## Homo sapiens GRAMD1B Protein Aster-B

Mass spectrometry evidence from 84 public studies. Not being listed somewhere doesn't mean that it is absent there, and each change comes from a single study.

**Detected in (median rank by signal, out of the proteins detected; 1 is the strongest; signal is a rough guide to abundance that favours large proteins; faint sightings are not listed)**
- granulosa cells — rank 580 of 4000 (4 studies, 240 to 710)
- pheochromocytoma cells — rank 1300 of 3600 (1 study)
- D283 Med cells — rank 2800 of 9600 (1 study)
- A549 cells (Homo sapiens with Influenza A virus) — rank 2800 of 8800 (2 studies, 2800 to 2900)
- kidney — rank 1700 of 3200 (1 study)
- A549-ACE2 cells — rank 3000 of 6300 (1 study)
- blastocyst — rank 2900 of 5800 (1 study)
- NCI-H1568 cells — rank 3300 of 7200 (1 study)
- A549-ACE2 cells (Homo sapiens with Severe acute respiratory syndrome coronavirus 2) — rank 3200 of 6300 (1 study)
- adrenal gland — rank 3400 of 6900 (2 studies, 2600 to 4200)
- NCI-H2030 cells — rank 3100 of 5600 (2 studies, 2600 to 3700)
- HT-1080 cells — rank 4000 of 8900 (1 study)
- RC-K8 cells — rank 3800 of 7800 (1 study)
- prefrontal cortex — rank 4000 of 8500 (1 study)
- PC-3 cells — rank 3500 of 6000 (4 studies, 2700 to 4600)
- white matter — rank 3700 of 6900 (1 study)
- hippocampus — rank 3300 of 5300 (1 study)
- A549 cells — rank 3900 of 7400 (16 studies, middle half 3000 to 4600)
- dermal fibroblasts — rank 4000 of 7200 (2 studies, 3800 to 4100)
- A549-hACE2 cells — rank 3900 of 6700 (1 study)
- A549-hACE2 cells (Homo sapiens with Severe acute respiratory syndrome coronavirus 2) — rank 3900 of 6700 (1 study)
- dentate gyrus — rank 3400 of 4900 (1 study)
- CA1 region of hippocampus — rank 3500 of 5300 (1 study)
- germinal vesicle oocytes — rank 3800 of 6000 (1 study)
- A549 cells (Homo sapiens with Human adenovirus C serotype 5) — rank 3700 of 5600 (1 study)
- AsPC-1 cells — rank 4200 of 6700 (1 study)
- HAP1 cells — rank 4300 of 7100 (1 study)
- fibroblasts (Homo sapiens with Human betaherpesvirus 5) — rank 4400 of 6900 (1 study)
- iPSC-derived dopaminergic neurons — rank 5000 of 8800 (1 study)
- OVCAR-8 cells — rank 4400 of 6600 (1 study)
- NB1 cells — rank 5000 of 8300 (2 studies, 3900 to 6000)
- K029A cells — rank 4300 of 6300 (1 study)
- Huh7 cells — rank 4300 of 6200 (1 study)
- SH-SY5Y cells — rank 5200 of 8600 (2 studies, 4200 to 6100)
- T-ALL cells — rank 5100 of 7500 (1 study)
- HEK293 cells — rank 5600 of 8200 (1 study)
- A375 cells — rank 5600 of 8000 (2 studies, 5500 to 5600)

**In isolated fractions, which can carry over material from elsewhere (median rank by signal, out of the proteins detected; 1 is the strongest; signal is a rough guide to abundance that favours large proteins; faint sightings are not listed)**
- PC-3 cells, membranes — rank 980 of 4600 (1 study)
- fibroblasts, organelles (Homo sapiens with Murine respirovirus) — rank 1800 of 6700 (1 study)

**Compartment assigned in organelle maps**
- endoplasmic reticulum — A549 cells
- nuclear outer membrane-endoplasmic reticulum membrane network — HEK293 cells

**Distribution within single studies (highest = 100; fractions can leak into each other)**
- prostate cancer cell lines 100, bone cancer cell lines 53, lung cancer cell lines 50, skin cancer cell lines 42, down to pancreas cancer cell lines 19
- SUM149PT cells 100, BT-20 cells 62, HCC38 cells 29, MDA-MB-157 cells 26, down to T47D cells 17
- COG-LL-355h cells 100, TALL-104 cells 76, COG-LL-319h cells 68, MHH-CALL-3 cells 67, down to HPB-ALL cells 21
- NCI-H2030 cells 100, LPS141 cells 22, BLM cells 16

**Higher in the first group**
- human A375 melanoma cells; riboflavin-deficient vs 1 µM riboflavin medium, 96 h: 1.5-fold (n=5)
- human A375 melanoma cells; riboflavin-deficient vs 1 µM riboflavin medium, 144 h: 2.4-fold (n=5)
- adrenal gland tissue from children; adrenocortical tumour vs normal adrenal tissue: 1.7-fold (n=32)
- 10-week cortical organoids differentiated from human induced pluripotent stem cells vs human induced pluripotent stem cells (UCLiOO017-A-1 line); cortical organoids (IDMA medium) vs undifferentiated iPSCs: quantified only in IDMA organoid (n=3)
- 10-week cortical organoids differentiated from human induced pluripotent stem cells vs human induced pluripotent stem cells (UCLiOO017-A-1 line); cortical organoids (BrainPhys medium) vs undifferentiated iPSCs: quantified only in BrainPhys organoid (n=3)
- human HT-1080 fibrosarcoma cells; RSL3 vs vehicle (DMSO): 1.3-fold (n=3)
- induced hepatocytes differentiated from human iPSCs in culture vs human induced pluripotent stem cells; induced hepatocytes vs iPSCs, both control: 2-fold (n=5)
- human Ff-I01 iPSCs differentiated into hepatocyte-like cells in 2D culture; day 4 of differentiation vs day 0 iPSCs: 1.8-fold (n=2)
- human Ff-I01 iPSCs differentiated into hepatocyte-like cells in 2D culture; day 7 of differentiation vs day 0 iPSCs: 4.1-fold (n=3)
- human Ff-I01 iPSCs differentiated into hepatocyte-like cells in 2D culture; day 9 of differentiation vs day 0 iPSCs: 3.8-fold (n=3)
- human Ff-I01 iPSCs differentiated into hepatocyte-like cells in 2D culture; day 11 of differentiation vs day 0 iPSCs: 4.1-fold (n=3); this study has 3 more such comparisons
- human K029A melanoma cells; chronic BRAF-inhibitor resistant vs parental, both DMSO-treated: 7.6-fold (n=3)
- membrane proteins from human lung adenocarcinoma cell lines; CL1-5 cell line vs CL1-0 cell line: quantified only in CL1-5 (n=3)
- human NCI-H1944 lung adenocarcinoma cells; IFN-γ (48 h) vs no IFN-γ, both with negative control siRNA: 1.7-fold (n=3)
- human NCI-H1944 lung adenocarcinoma cells; IFN-γ (48 h) vs no IFN-γ, both with PTP4A1 siRNA: 1.3-fold (n=3)
- hSYN1::dTomato-positive cells FACS-sorted from telencephalic organoids grown from human H9 dual reporter stem cells; day 120 vs day 40 in hSYN1::dTomato+ neurons: 1.8-fold (n=3)
- human PC3 prostate cancer cells vs human RWPE-1 benign prostate epithelial cells; PC3 prostate cancer cells vs benign RWPE-1 cells, both in MEM: quantified only in PC3 (n=3)
- in vitro differentiated human SGBS adipocytes; rosiglitazone vs DMSO (8 days): 2.2-fold (n=3)
- human THP-1 monocytic cells; 40 nM bis-HTE-dd-cGAMP for 18 h vs untreated: 3.6-fold (n=4)

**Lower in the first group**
- BRAF-inhibitor-resistant human A375R melanoma cells selected with PLX4032; CR-1-31-B (10 nM, 36 h) vs DMSO: 1.5-fold (n=4)
- human A549 cells; PR8 wild-type influenza A virus infection vs mock: quantified only in mock (n=6)
- human A549 lung adenocarcinoma cells; dexamethasone (1 µM, 48 h) vs untreated: 3.1-fold (n=4)
- proliferative early-passage human IMR90 lung fibroblasts; serum starvation (0.01% FBS, 1 day) vs complete medium: 1.6-fold (n=3)
- human induced pluripotent stem cells 201B7 vs human dermal fibroblasts HDF1388 in culture; iPSC 201B7 vs parental dermal fibroblasts: 3-fold (n=3)
- human NB1 neuroblastoma cells; ALKAL2 with lorlatinib vs ALKAL2 alone, 24 h: 1.6-fold (n=2)
- human U251 glioblastoma cells under continuous temozolomide treatment; temozolomide for 21 days vs untreated: 1.7-fold (n=5)

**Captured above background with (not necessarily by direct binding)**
- anti-HA pull-downs from human A375 melanoma cells; HA-EDEM2 pull-down vs empty vector pull-down: 8.7-fold (n=3)
- streptavidin pull-downs from ER membrane fractions of human HEK293T cells treated with oleic acid; TurboID-TMEM120A vs TurboID-NES: 4.8-fold (n=3)
- human Group 3 medulloblastoma cells; NDP52 IP vs control IP, both irradiated: quantified only in NDP52 IP irradiated (n=3)

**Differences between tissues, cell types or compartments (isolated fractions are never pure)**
- Homo sapiens CD4+ T cells; membrane/organelle fraction vs cytosol, resting cells: 4.6-fold higher (n=3)

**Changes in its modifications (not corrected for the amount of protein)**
- S274 phosphorylation (Q3KR37): human cardiac myocytes (HCM) in culture; 10% serum (10 min) vs untreated: 1.7-fold lower (n=4)
- S274 phosphorylation (Q3KR37): human pancreatic ductal adenocarcinoma cells; copanlisib plus subasumstat (24 h) vs vehicle control (24 h): 1.9-fold higher (n=3)
- S274 phosphorylation (Q3KR37): human SW837 colorectal cancer cells; MRTX1257 (24 h) vs DMSO: 1.6-fold higher (n=4)
- S274 phosphorylation (Q3KR37): human SW837 colorectal cancer cells; MRTX1257 (72 h) vs DMSO: 2.2-fold higher (n=4)
- S274 phosphorylation (Q3KR37): orthotopic xenograft tumours of human HPAF-II pancreatic cancer cells in NSG mice; ETC-159 (56 h) vs vehicle: 1.5-fold higher (n=5)
- S292 and/or S298 phosphorylation (Q3KR37): human OVCAR-8 ovarian cancer cells; brigatinib (2.5 µM, 24 h) vs untreated: 2.5-fold lower (n=3)
- T56 phosphorylation (Q3KR37): human MIA PaCa-2 pancreatic cancer cells; MRTX1257 (24 h) vs DMSO: 1.5-fold lower (n=4)